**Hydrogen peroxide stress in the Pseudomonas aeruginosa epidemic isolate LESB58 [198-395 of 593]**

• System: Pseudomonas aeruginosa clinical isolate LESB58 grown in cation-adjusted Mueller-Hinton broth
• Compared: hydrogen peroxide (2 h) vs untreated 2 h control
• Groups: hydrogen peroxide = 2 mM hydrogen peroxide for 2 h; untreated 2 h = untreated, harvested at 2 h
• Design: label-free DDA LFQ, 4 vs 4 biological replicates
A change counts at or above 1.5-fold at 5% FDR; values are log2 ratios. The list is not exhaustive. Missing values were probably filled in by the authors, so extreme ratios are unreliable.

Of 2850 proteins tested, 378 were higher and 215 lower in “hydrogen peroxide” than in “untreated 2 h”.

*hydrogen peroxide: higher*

| gene | description | log2 ratio | consistent replicates |
| --- | --- | --- | --- |
| opmD | Probable outer membrane protein | +1.7 | 4/4 |
| PA0269 | Carboxymuconolactone decarboxylase-like domain-containing protein | +1.7 | 4/4 |
| chiC | chitinase | +1.6 | 4/4 |
| recN | DNA repair protein RecN | +1.6 | 4/4 |
| PA2331 | Carboxymuconolactone decarboxylase-like domain-containing protein | +1.6 | 4/4 |
| PA2204 | Probable binding protein component of ABC transporter | +1.6 | 4/4 |
| osmE | Osmotically inducible lipoprotein OsmE | +1.6 | 4/4 |
| phzB1 | Phenazine biosynthesis protein PhzB1 | +1.6 | 4/4 |
| PA0167 | Probable transcriptional regulator | +1.6 | 4/4 |
| PA4874 | Phosphate starvation-inducible protein | +1.6 | 4/4 |
| PA2330 | Acyl-CoA dehydrogenase/oxidase N-terminal domain-containing protein | +1.6 | 4/4 |
| PA3347 | STAS domain-containing protein | +1.6 | 4/4 |
| napA | Periplasmic nitrate reductase | +1.6 | 4/4 |
| gcvH2 | Glycine cleavage system H protein 2 | +1.5 | 4/4 |
| PA1829 | Aminoglycoside phosphotransferase domain-containing protein | +1.5 | 4/4 |
| PA3691 | DUF4398 domain-containing protein | +1.5 | 4/4 |
| PA3023 | Probable lipid kinase YegS-like | +1.5 | 4/4 |
| bdhA | 3-hydroxybutyrate dehydrogenase | +1.5 | 4/4 |
| pigA | Heme oxygenase PigA | +1.5 | 4/4 |
| osmC | Osmotically inducible protein OsmC | +1.5 | 4/4 |
| PA3041 | Transmembrane protein | +1.5 | 4/4 |
| mexI | Probable Resistance-Nodulation-Cell Division (RND) efflux transporter | +1.5 | 4/4 |
| eco | Ecotin | +1.5 | 4/4 |
| lecB | Fucose-binding lectin PA-IIL | +1.5 | 4/4 |
| PA1579 | Uncharacterized protein PA1579 | +1.5 | 4/4 |
| PA0122 | Hemolysin | +1.5 | 4/4 |
| fecA | Fe(III) dicitrate transport protein FecA | +1.5 | 4/4 |
| fumC2 | Fumarate hydratase class II 2 | +1.5 | 4/4 |
| PA2176 | NAD-dependent epimerase | +1.5 | 4/4 |
| PA3723 | Probable FMN oxidoreductase | +1.4 | 4/4 |
| PA0534 | FAD dependent oxidoreductase domain-containing protein | +1.4 | 4/4 |
| PA0309 | DUF2059 domain-containing protein | +1.4 | 4/4 |
| mexH | Probable Resistance-Nodulation-Cell Division (RND) efflux membrane fusion protein | +1.4 | 4/4 |
| PA5347 | Helicase | +1.4 | 4/4 |
| PA2066 | DUF218 domain-containing protein | +1.4 | 4/4 |
| flgL | Flagellar hook-associated protein type 3 FlgL | +1.4 | 4/4 |
| phuR | Heme/hemoglobin uptake outer membrane receptor PhuR | +1.4 | 4/4 |
| PA5008 | Heptose kinase | +1.4 | 4/4 |
| PA4078 | Probable nonribosomal peptide synthetase | +1.4 | 4/4 |
| PA1730 | Circularly permuted ATP-grasp type 2 domain-containing protein | +1.4 | 4/4 |
| rtcB |  | +1.3 | 4/4 |
| PA4349 | Acyl-CoA dehydrogenase | +1.3 | 4/4 |
| PA5505 | Probable TonB-dependent receptor | +1.3 | 4/4 |
| PA0388 | DUF4426 domain-containing protein | +1.3 | 4/4 |
| PA4793 | DUF4136 domain-containing protein | +1.3 | 4/4 |
| PA4615 | ferredoxin--NADP(+) reductase | +1.3 | 4/4 |
| arcD | Arginine/ornithine antiporter | +1.3 | 4/4 |
| PA0604 | Probable binding protein component of ABC transporter | +1.3 | 4/4 |
| PA0588 | PrkA AAA domain-containing protein | +1.3 | 4/4 |
| PA3417 | Pyruvate dehydrogenase E1 component subunit alpha | +1.3 | 4/4 |
| PA0962 | Probable dna-binding stress protein | +1.3 | 4/4 |
| arcC | Carbamate kinase | +1.3 | 4/4 |
| fusB | Elongation factor G 2 | +1.3 | 4/4 |
| PA3289 | 3-isopropylmalate dehydratase | +1.3 | 4/4 |
| gcd | Glucose dehydrogenase | +1.3 | 4/4 |
| arcB | Ornithine carbamoyltransferase, catabolic | +1.3 | 4/4 |
| metE | 5-methyltetrahydropteroyltriglutamate--homocysteine methyltransferase | +1.3 | 4/4 |
| PA0423 | UPF0312 protein PA0423 | +1.3 | 4/4 |
| PA1429 | Probable cation-transporting P-type ATPase | +1.2 | 4/4 |
| astE | Succinylglutamate desuccinylase | +1.2 | 4/4 |
| PA4487 | DUF2135 domain-containing protein | +1.2 | 4/4 |
| PA0805 | DUF3509 domain-containing protein | +1.2 | 4/4 |
| rpmG | Large ribosomal subunit protein bL33 | +1.2 | 4/4 |
| PA5422 | Putative glucose-6-phosphate 1-epimerase | +1.2 | 4/4 |
| PA0959 | HIT domain-containing protein | +1.2 | 4/4 |
| opdO | Pyroglutatmate porin OpdO | +1.2 | 4/4 |
| cynS | Cyanate hydratase | +1.2 | 4/4 |
| PA3199 | YrdC-like domain-containing protein | +1.2 | 4/4 |
| PA3883 | Probable short-chain dehydrogenase | +1.2 | 4/4 |
| PA4495 | DUF541 domain-containing protein | +1.2 | 4/4 |
| PA5176 | Nudix hydrolase domain-containing protein | +1.2 | 4/4 |
| deaD | ATP-dependent RNA helicase DeaD | +1.2 | 4/4 |
| PA3313 | Solute-binding protein family 3/N-terminal domain-containing protein | +1.2 | 4/4 |
| oprC | Copper transport outer membrane porin OprC | +1.2 | 4/4 |
| PA2481 | Cytochrome c domain-containing protein | +1.1 | 4/4 |
| rpmF | Large ribosomal subunit protein bL32 | +1.1 | 4/4 |
| ppk2 | GDP-polyphosphate phosphotransferase | +1.1 | 4/4 |
| PA4738 | UPF0337 protein PA4738 | +1.1 | 4/4 |
| PA1330 | Probable short-chain dehydrogenase | +1.1 | 4/4 |
| piuC | PKHD-type hydroxylase PiuC | +1.1 | 4/4 |
| PA3972 | Probable acyl-CoA dehydrogenase | +1.1 | 4/4 |
| UPI000188FCCF |  | +1.1 | 4/4 |
| PA2190 | Glucose starvation-inducible protein B | +1.1 | 4/4 |
| gbuA | Guanidinobutyrase | +1.1 | 4/4 |
| PA3888 | Probable permease of ABC transporter | +1.1 | 4/4 |
| mmsA | Methylmalonate-semialdehyde dehydrogenase [acylating] | +1.1 | 4/4 |
| PA2843 | Phospho-2-dehydro-3-deoxyheptonate aldolase | +1.1 | 4/4 |
| fahA | fumarylacetoacetase | +1.1 | 4/4 |
| PA4286 | BPL/LPL catalytic domain-containing protein | +1.1 | 4/4 |
| dsbA | Thiol:disulfide interchange protein DsbA | +1.1 | 4/4 |
| UPI000188FCAE |  | +1.1 | 4/4 |
| PA4533 | FAD/FMN-containing dehydrogenase | +1.1 | 4/4 |
| PA1076 | Acetyl-CoA carboxylase alpha subunit | +1.1 | 4/4 |
| PA0838 | Glutathione peroxidase | +1.1 | 4/4 |
| phaF | Polyhydroxyalkanoate synthesis protein PhaF | +1.1 | 4/4 |
| PA3664 | ArsC family reductase | +1.1 | 4/4 |
| PA3461 | Osmoprotectant NAGGN system M42 family peptidase | +1.1 | 4/4 |
| PA3613 | Xylulose 5-phosphate/Fructose 6-phosphate phosphoketolase N-terminal domain-containing protein | +1.1 | 4/4 |
| orn | Oligoribonuclease | +1.1 | 4/4 |

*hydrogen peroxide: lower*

| gene | protein | log2 ratio | consistent replicates |
| --- | --- | --- | --- |
| PA4621 | Probable oxidoreductase | -1.1 | 4/4 |
| mvfR | Multiple virulence factor regulator MvfR | -1.1 | 4/4 |
| PA4798 | UPF0157 protein PA4798 | -1.1 | 4/4 |
| PA0045 | Curli production assembly/transport component CsgG | -1.1 | 4/4 |
| PA4380 | histidine kinase | -1.1 | 4/4 |
| tssM1 | Type VI secretion system component TssM1 | -1.1 | 4/4 |
| PA0418 | Uncharacterized protein | -1.1 | 4/4 |
| bamE | Outer membrane protein assembly factor BamE | -1.1 | 4/4 |
| PA3641 | Probable amino acid permease | -1.0 | 4/4 |
| speD | S-adenosylmethionine decarboxylase proenzyme | -1.0 | 4/4 |
| clpV1 | AAA+ ATPase ClpV1 | -1.0 | 4/4 |
| hslV | ATP-dependent protease subunit HslV | -1.0 | 4/4 |
| PA1200 | O-methyltransferase | -1.0 | 4/4 |
| PA4396 | Probable two-component response regulator | -1.0 | 4/4 |
| PA0159 | Probable transcriptional regulator | -1.0 | 4/4 |
| PA4012 | Lon N-terminal domain-containing protein | -1.0 | 4/4 |
| mtgA | Biosynthetic peptidoglycan transglycosylase | -1.0 | 4/4 |
| PA2864 | DoxX family protein | -1.0 | 4/4 |
| PA4699 | Uncharacterized protein | -1.0 | 4/4 |
| PA2076 | Probable transcriptional regulator | -1.0 | 4/4 |
| PA3683 | DUF72 domain-containing protein | -1.0 | 4/4 |
| PA1096 | Flagellar protein FliT | -1.0 | 4/4 |
| PA1654 | Probable aminotransferase | -1.0 | 4/4 |
| PA0370 | Ribosomal RNA small subunit methyltransferase D | -1.0 | 4/4 |
| chpC | Probable chemotaxis protein | -1.0 | 4/4 |
| hexR | HTH-type transcriptional regulator HexR | -0.9 | 4/4 |
| sbcC | Nuclease SbcCD subunit C | -0.9 | 4/4 |
| PA1339 | Amino acid ABC transporter ATP binding protein | -0.9 | 4/4 |
| PA5007 | Lipopolysaccharide kinase | -0.9 | 4/4 |
| PA3056 | HTH cro/C1-type domain-containing protein | -0.9 | 4/4 |
| PA1263 | HTH cro/C1-type domain-containing protein | -0.9 | 4/4 |
| hisC2 | Histidinol-phosphate aminotransferase 2 | -0.9 | 4/4 |
| PA2540 | Bifunctional alpha/beta hydrolase/class I SAM-dependent methyltransferase | -0.9 | 4/4 |
| rppH | RNA pyrophosphohydrolase | -0.9 | 4/4 |
| PA4618 | XdhC family protein | -0.9 | 4/4 |
| PA3766 | Probable aromatic amino acid transporter | -0.9 | 4/4 |
| PA4381 | Probable two-component response regulator | -0.9 | 4/4 |
| dauA | FAD-dependent catabolic D-arginine dehydrogenase DauA | -0.9 | 4/4 |
| PA0436 | Probable transcriptional regulator | -0.9 | 4/4 |
| gltR | Transcriptional regulatory protein GltR | -0.9 | 4/4 |
| PA2665 | Probable transcriptional regulator | -0.9 | 4/4 |
| nhaP | Na(+)/H(+) antiporter NhaP | -0.9 | 4/4 |
| fabB | 3-oxoacyl-[acyl-carrier-protein] synthase 1 | -0.9 | 4/4 |
| PA4620 | 2Fe-2S ferredoxin-type domain-containing protein | -0.9 | 4/4 |
| tesB | Acyl-CoA thioesterase 2 | -0.8 | 4/4 |
| PA1206 | DUF1857 family protein | -0.8 | 4/4 |
| thiC | Phosphomethylpyrimidine synthase | -0.8 | 4/4 |
| PA3891 | Quaternary amine transport ATP-binding protein | -0.8 | 4/4 |
| PA5075 | Putative glutamine transport system permease protein GlnP | -0.8 | 4/4 |
| PA2449 | HTH-type transcriptional regulatory protein TyrR | -0.8 | 4/4 |
| sbcD | Nuclease SbcCD subunit D | -0.8 | 4/4 |
| pilI | Protein PilI | -0.8 | 4/4 |
| ispH | 4-hydroxy-3-methylbut-2-enyl diphosphate reductase | -0.8 | 4/4 |
| PA2601 | Probable transcriptional regulator | -0.8 | 4/4 |
| PA3211 | Probable permease of ABC transporter | -0.8 | 4/4 |
| recJ | Single-stranded-DNA-specific exonuclease RecJ | -0.8 | 4/4 |
| flgI | Flagellar P-ring protein | -0.8 | 4/4 |
| PA5435 | Probable transcarboxylase subunit | -0.8 | 4/4 |
| PA0102 | Carbonic anhydrase | -0.8 | 4/4 |
| fdnH | Formate dehydrogenase iron-sulfur subunit | -0.8 | 4/4 |
| PA1926 | YcaO domain-containing protein | -0.8 | 4/4 |
| PA1048 | Probable outer membrane protein | -0.8 | 4/4 |
| mnmC | tRNA 5-methylaminomethyl-2-thiouridine biosynthesis bifunctional protein MnmC | -0.8 | 4/4 |
| PA3728 | AAA family ATPase | -0.8 | 4/4 |
| cobJ | Precorrin-3 methylase CobJ | -0.7 | 4/4 |
| rpsO | Small ribosomal subunit protein uS15 | -0.7 | 4/4 |
| UPI000188FE9D |  | -0.7 | 4/4 |
| glnD | Bifunctional uridylyltransferase/uridylyl-removing enzyme | -0.7 | 4/4 |
| mtnC | Enolase-phosphatase E1 | -0.7 | 4/4 |
| PA2793 | Lipoprotein | -0.7 | 4/4 |
| UPI000188FFEF |  | -0.7 | 4/4 |
| fleS | Sensor protein kinase FleS | -0.7 | 4/4 |
| eda | 2-dehydro-3-deoxy-phosphogluconate aldolase | -0.7 | 4/4 |
| PA0547 | Probable transcriptional regulator | -0.7 | 4/4 |
| PA2049 | Alkaline phosphatase family protein | -0.7 | 4/4 |
| PA0937 | DUF2058 domain-containing protein | -0.7 | 4/4 |
| secG | Protein-export membrane protein SecG | -0.7 | 4/4 |
| gltP | Probable proton/glutamate-aspartate symporter | -0.7 | 4/4 |
| hisF1 | Imidazole glycerol phosphate synthase subunit hisF1 | -0.7 | 4/4 |
| PA5464 | Uncharacterized protein | -0.7 | 4/4 |
| UPI000188FFEE |  | -0.7 | 4/4 |
| PA5508 | Probable glutamine synthetase | -0.7 | 4/4 |
| PA5346 | HDOD domain-containing protein | -0.7 | 4/4 |
| PA4604 | CobW C-terminal domain-containing protein | -0.7 | 4/4 |
| corA | Magnesium transport protein CorA | -0.7 | 4/4 |
| secF | Protein translocase subunit SecF | -0.7 | 4/4 |
| recG | ATP-dependent DNA helicase RecG | -0.7 | 4/4 |
| PA1611 | Sensory/regulatory protein RpfC | -0.7 | 4/4 |
| acsA1 | Acetyl-coenzyme A synthetase 1 | -0.7 | 4/4 |
| putP | Sodium/proline symporter | -0.7 | 4/4 |
| mucA | Sigma factor AlgU negative regulatory protein | -0.7 | 4/4 |
| fliD | B-type flagellar hook-associated protein 2 | -0.7 | 4/4 |
| rnd | Ribonuclease D | -0.7 | 4/4 |
| bioA | Adenosylmethionine-8-amino-7-oxononanoate aminotransferase | -0.7 | 4/4 |
| PA4106 | UPF0276 protein PA4106 | -0.6 | 4/4 |
| PA5022 | Mechanosensitive channel MscK | -0.6 | 4/4 |
| mscL | Large-conductance mechanosensitive channel | -0.6 | 4/4 |
| kynU | Kynureninase | -0.6 | 4/4 |
| rpoZ | DNA-directed RNA polymerase subunit omega | -0.6 | 4/4 |